## Large ribosomal subunit protein uL24 (RPL26), Homo sapiens [P61254] (entries 1 to 228 of 915)

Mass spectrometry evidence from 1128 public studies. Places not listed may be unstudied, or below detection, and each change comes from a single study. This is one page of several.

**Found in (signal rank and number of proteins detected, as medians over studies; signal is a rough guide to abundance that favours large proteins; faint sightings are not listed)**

hESC-derived organoids; #40 of 7200 (1 study)
KM12C cells; #58 of 6800 (1 study)
KM12SM cells; #67 of 6700 (1 study)
Merkel cell carcinoma xenograft tumor (Homo sapiens with Mus musculus); #92 of 11000 (1 study)
lymphoma cell lines; #89 of 9100 (1 study)
HEL cells; #71 of 5500 (1 study)
VL-17A cells; #85 of 6100 (1 study)
imBMEP-A cells; #74 of 3500 (1 study)
MV4-11 cells; #100 of 6700 (5 studies, 59 to 230)
hematopoietic stem cells; #76 of 3500 (1 study)
DAOY cells; #110 of 5900 (2 studies)
melanoma tumor; #81 of 2700 (1 study)
A549-ACE2 cells (Homo sapiens with Severe acute respiratory syndrome-related coronavirus); #120 of 5700 (1 study)
iPSC-derived dopaminergic neurons; #150 of 8800 (1 study)
SK-MEL-239 cells; #110 of 4700 (1 study)
trophectoderm-like cells; #150 of 8600 (1 study)
BE(2)-C cells; #130 of 5400 (2 studies)
Huh7 cells (Homo sapiens with Zika virus); #75 of 1800 (1 study)
H1299 cells; #150 of 7300 (3 studies, 43 to 210)
HT-1080 cells; #150 of 6600 (4 studies, 110 to 230)
CD8+ CAR-T cells; #150 of 6400 (1 study)
iPSC-derived cardioids; #130 of 4600 (1 study)
mobilized peripheral blood CD34+ cells; #170 of 8300 (1 study)
leukemic stem/progenitor cells; #170 of 7800 (1 study)
VCaP cells; #160 of 7100 (1 study)
CD34+ hematopoietic stem/progenitor cells; #160 of 7000 (1 study)
valve interstitial cells; #170 of 7600 (1 study)
SK-HEP-1 cells; #120 of 3600 (1 study)
RD cells; #180 of 7700 (2 studies, 160 to 200)
MD55A3 cells; #190 of 7700 (1 study)
HEL92.1.7 cells; #160 of 5800 (1 study)
SCC-25 cells; #120 of 3300 (1 study)
JSQ-3 cells; #130 of 3300 (1 study)
HT-29 cells; #190 of 7100 (6 studies, 110 to 950)
astrocytes; #170 of 5600 (1 study)
Huh7 cells (Homo sapiens with SARS coronavirus); #180 of 6500 (1 study)
SCC61 cells; #130 of 3300 (1 study)
esophagus; #180 of 5800 (3 studies, 170 to 690)
microglia; #200 of 7200 (1 study)
liver sinusoidal endothelial cells; #200 of 6800 (1 study)
AC16 cells; #190 of 6500 (2 studies, 160 to 220)
iPSC-derived cardiomyocyte differentiation culture; #160 of 4400 (1 study)
OPM-2 cells; #220 of 8100 (1 study)
cultured cancer cells; #220 of 8300 (1 study)
D283 Med cells; #240 of 9600 (1 study)
LP-1 cells; #220 of 8100 (1 study)
pancreas; #170 of 4500 (5 studies, 72 to 430)
MOLM-13 cells; #190 of 5800 (3 studies, 180 to 2400)
astrocytes (Homo sapiens with Severe acute respiratory syndrome coronavirus 2); #190 of 5600 (1 study)
SK-N-BE(2)-C cells; #170 of 4700 (1 study)
AMO-1 cells; #160 of 3900 (2 studies, 59 to 260)
HMEC-1 cells; #150 of 3300 (1 study)
astrocytes (Homo sapiens with Human immunodeficiency virus 1 with Severe acute respiratory syndrome coronavirus 2); #190 of 5600 (1 study)
A549 cells (Homo sapiens with Influenza A virus); #240 of 8600 (3 studies, 240 to 250)
U-87 MG cells; #190 of 5200 (4 studies, 81 to 410)
HepG2 cells; #220 of 7000 (16 studies, middle half 110 to 700)
C3A cells; #160 of 3400 (1 study)
SK-N-BE(2) cells; #220 of 6600 (2 studies, 72 to 360)
skin organoid epidermis; #230 of 7100 (1 study)
prostate cancer cells; #250 of 8400 (2 studies, 74 to 420)
gingival fibroblasts (Homo sapiens with Human alphaherpesvirus 1); #200 of 5200 (1 study)
SD-1 cells; #210 of 5700 (1 study)
OCI-AML5 cells; #210 of 5900 (1 study)
cultured adipocytes; #220 of 6000 (1 study)
H9 embryonic stem cells; #190 of 4600 (1 study)
epithelial cells; #150 of 2900 (1 study)
HCT-15 cells; #220 of 5900 (2 studies, 81 to 350)
cardiac fibroblasts; #180 of 3900 (1 study)
PSN1 cells; #270 of 8900 (1 study)
SET-2 cells; #220 of 5900 (1 study)
AGS cells; #210 of 5300 (3 studies, 190 to 340)
UT-7 cells; #220 of 5900 (1 study)
iPSC-derived midbrain progenitor cells; #240 of 6700 (1 study)
stem cell-derived islets; #200 of 4700 (1 study)
HUVEC; #220 of 5400 (4 studies, 97 to 2300)
SIG-M5 cells; #230 of 5800 (1 study)
KGN cells; #190 of 4100 (3 studies, 130 to 330)
pancreatic islets; #210 of 4700 (3 studies, 190 to 410)
diffuse intrinsic pontine glioma cells; #160 of 2600 (1 study)
NCI-H2030 cells; #220 of 5000 (1 study)
HSC-6 cells; #170 of 3200 (1 study)
myotubes; #210 of 4800 (1 study)
SEM cells; #280 of 8100 (1 study)
HPNE cells; #220 of 4900 (1 study)
A2780 cells; #260 of 7300 (3 studies, 240 to 1300)
iPSC-derived neural stem cells; #120 of 1500 (1 study)
iPSC-derived neurons; #250 of 6600 (3 studies, 65 to 2100)
neural stem cells; #280 of 8400 (2 studies, 250 to 320)
Expi293F cells; #180 of 3400 (1 study)
ventricular zone; #160 of 2600 (1 study)
A431 cells; #250 of 6200 (2 studies, 120 to 380)
metastatic pancreatic ductal adenocarcinoma tumor; #260 of 7000 (1 study)
colorectal adenoma; #230 of 5200 (2 studies, 180 to 270)
OCI-AML2 cells; #250 of 6100 (1 study)
KM12 cells; #230 of 5500 (2 studies, 200 to 270)
HEK293 cells; #250 of 6000 (38 studies, middle half 160 to 390)
MM6 cells; #250 of 5900 (1 study)
OVCAR-3 cells; #300 of 8700 (2 studies, 150 to 450)
HFF-1 cells; #220 of 4700 (4 studies, 54 to 320)
Kasumi-1 cells; #250 of 5900 (1 study)
WM-266-4 cells; #160 of 2500 (1 study)
RCC4 cells; #260 of 6300 (1 study)
T cells; #210 of 4000 (7 studies, 140 to 990)
intestine; #170 of 2600 (1 study)
HEK293T cells; #230 of 5100 (40 studies, middle half 170 to 480)
gastric cancer cell lines; #280 of 7500 (1 study)
JeKo-1 cells; #240 of 5500 (1 study)
cytotrophoblast progenitor cells; #180 of 2900 (1 study)
stem cell-derived cerebral organoids; #250 of 5600 (1 study)
umbilical vein endothelial cells; #210 of 4100 (6 studies, 84 to 350)
HEK293T cells (Homo sapiens with Human immunodeficiency virus 2); #95 of 820 (1 study)
SW1463 cells; #310 of 8600 (1 study)
H441 cells; #290 of 7600 (3 studies, 110 to 320)
Ishikawa cells; #250 of 5400 (2 studies, 110 to 380)
SKOV3-IP1 cells; #270 of 6300 (1 study)
PL-21 cells; #260 of 5700 (1 study)
mesenchymal stem cells; #260 of 5400 (2 studies, 190 to 320)
EOL-1 cells; #270 of 5900 (1 study)
N/TERT keratinocytes; #240 of 4700 (1 study)
Ramos cells; #240 of 4500 (5 studies, 130 to 460)
iPSC-derived cardiac cells; #290 of 6800 (1 study)
BJ-5ta cells; #280 of 6400 (1 study)
cortical plate; #180 of 2600 (1 study)
A375 cells; #270 of 5800 (15 studies, middle half 220 to 1000)
PLB-985 cells; #280 of 5900 (1 study)
BT-474 cells; #280 of 6100 (3 studies, 260 to 2100)
brainstem organoids; #200 of 3000 (1 study)
22Rv1 cells; #260 of 5000 (8 studies, middle half 140 to 630)
THP-1 cells (Homo sapiens with Semliki Forest virus); #250 of 4900 (1 study)
SH-SY5Y cells; #310 of 7300 (14 studies, middle half 200 to 1200)
MCF10A cells; #240 of 4500 (10 studies, middle half 150 to 600)
induced pluripotent stem cells; #300 of 6700 (17 studies, middle half 190 to 850)
Huh7 cells (Homo sapiens with Dengue virus); #160 of 1800 (1 study)
hepatic stellate cells; #290 of 6400 (1 study)
SKM-1 cells; #290 of 6000 (1 study)
THP-1 macrophages; #270 of 5200 (6 studies, 190 to 2800)
tumor pericytes; #280 of 5600 (1 study)
HEK293T cells (Homo sapiens with Human immunodeficiency virus 1); #100 of 800 (1 study)
OCI-AML3 cells; #260 of 5100 (2 studies, 200 to 320)
OMM2.5 cells; #220 of 3400 (1 study)
OECM-1 cells; #300 of 6700 (1 study)
EGI-1 cells; #290 of 5800 (1 study)
CD4+ CAR-T cells; #270 of 5100 (1 study)
KG-1 cells; #300 of 6000 (1 study)
ChiPS4 cells; #240 of 3900 (1 study)
myoblasts (Homo sapiens with Zika virus); #220 of 3300 (1 study)
293T cells (Homo sapiens with Severe acute respiratory syndrome coronavirus 2); #340 of 7600 (1 study)
pheochromocytoma cells; #240 of 3600 (1 study)
brain organoids (Homo sapiens with Oropouche virus); #290 of 5200 (1 study)
colon goblet cells; #330 of 6800 (1 study)
H460 cells; #280 of 4800 (2 studies, 180 to 370)
colon cancer cells; #310 of 6100 (1 study)
CD4+ T cells; #350 of 7700 (3 studies, 180 to 1000)
U251 cells; #300 of 5400 (3 studies, 230 to 430)
A549 cells; #320 of 6300 (26 studies, middle half 190 to 540)
SK-OV-3 cells; #210 of 2800 (4 studies, 140 to 700)
RS4;11 cells; #320 of 5800 (1 study)
Huh7 xenograft tumor (Homo sapiens with Mus musculus); #280 of 4400 (1 study)
3D bone model; #240 of 3300 (1 study)
Mono-Mac-6 cells; #320 of 6000 (1 study)
ovarian tumor; #360 of 7300 (3 studies, 210 to 740)
embryonic stem cells; #380 of 8100 (4 studies, 74 to 2900)
myoblasts; #240 of 3400 (1 study)
blastocyst; #320 of 5800 (1 study)
LNCaP AI cells; #340 of 6700 (1 study)
podocytes; #210 of 2400 (1 study)
MCF7-TR cells; #150 of 1300 (1 study)
olfactory mucosa; #240 of 3300 (1 study)
U2OS cells; #310 of 5400 (13 studies, middle half 170 to 380)
SQ20B cells; #240 of 3200 (1 study)
KG-1a cells; #330 of 6000 (1 study)
HFF-1 cells (Homo sapiens with Monkeypox virus); #230 of 3000 (1 study)
MM.1S cells; #330 of 5900 (5 studies, 300 to 2000)
bone marrow stromal cells; #230 of 2800 (2 studies, 200 to 250)
iPSC-derived cardiomyocytes; #290 of 4600 (6 studies, 130 to 2800)
RKO cells; #310 of 5200 (9 studies, middle half 200 to 400)
MelJuso cells; #250 of 3400 (1 study)
LS1034 cells; #390 of 7900 (1 study)
bronchial epithelial cells (Homo sapiens with Severe acute respiratory syndrome coronavirus 2); #320 of 5400 (1 study)
bronchial epithelial cells (Homo sapiens with Severe acute respiratory syndrome-related coronavirus); #320 of 5400 (1 study)
iPSC-derived podocytes; #260 of 3400 (1 study)
Panc-1 cells; #320 of 5300 (7 studies, 160 to 1100)
ERα-CALUX cells; #300 of 4700 (1 study)
U937 cells; #340 of 5800 (5 studies, 210 to 2800)
MIA PaCa-2 cells; #320 of 5100 (9 studies, middle half 240 to 380)
Purkinje cells; #260 of 3400 (1 study)
2102Ep cells; #250 of 3200 (1 study)
SK-N-BE(2) cells (Homo sapiens with Human alphaherpesvirus 3); #340 of 5600 (1 study)
stratum corneum; #270 of 3500 (1 study)
SW480 cells; #350 of 6100 (8 studies, middle half 260 to 470)
RH36 cells; #290 of 4300 (1 study)
HMy2.C1R cells; #400 of 7700 (1 study)
MOLT-16 cells; #260 of 3400 (1 study)
luminal progenitor cells; #350 of 5800 (1 study)
HFF-1 cells (Homo sapiens with Human betaherpesvirus 5); #320 of 5100 (1 study)
melanoma; #360 of 6100 (2 studies, 330 to 390)
Huh1 cells; #350 of 5900 (2 studies, 72 to 640)
K562 cells; #360 of 5900 (20 studies, middle half 170 to 730)
Jurkat cells; #370 of 6200 (13 studies, middle half 190 to 930)
OE33 cells; #320 of 4600 (2 studies, 190 to 440)
H4 neuroglioma cells; #280 of 3500 (1 study)
IMR-90 cells; #410 of 7500 (1 study)
dermal fibroblasts; #350 of 5400 (8 studies, middle half 260 to 430)
A549 cells (Homo sapiens with Human adenovirus C serotype 5); #360 of 5600 (1 study)
naive T cells; #350 of 5400 (1 study)
kidney tubular epithelial cells; #460 of 9200 (1 study)
ML-2 cells; #360 of 5800 (1 study)
RPTEC/TERT1 cells; #300 of 4000 (1 study)
EA.hy926 cells; #430 of 7900 (2 studies, 76 to 780)
ME-1 cells; #370 of 5800 (1 study)
HCT116 cells; #360 of 5400 (25 studies, middle half 230 to 590)
colon organoids; #360 of 5400 (2 studies, 230 to 480)
OV81.2 cells; #410 of 7200 (1 study)
breast tumor; #330 of 4600 (5 studies, 150 to 680)
articular chondrocytes; #310 of 4000 (2 studies, 87 to 530)
HSMM-C3 cells; #310 of 4100 (1 study)
transplanted colon organoids; #340 of 4700 (1 study)
H1944 cells; #250 of 2700 (1 study)
OV231 cells; #420 of 7200 (1 study)
aortic endothelial cells; #300 of 3700 (1 study)
UMRC-2 cells; #240 of 2400 (1 study)
KM12L4a cells; #380 of 5600 (1 study)
PEO1 cells; #400 of 6300 (1 study)
CD34+ bone marrow cells; #320 of 4100 (1 study)
lung tumor; #360 of 5100 (4 studies, 300 to 710)
NCI-H292 cells; #390 of 6000 (1 study)
SK-N-SH cells (Homo sapiens with Japanese encephalitis virus); #290 of 3200 (1 study)
A431/CCKBR cells; #300 of 3500 (1 study)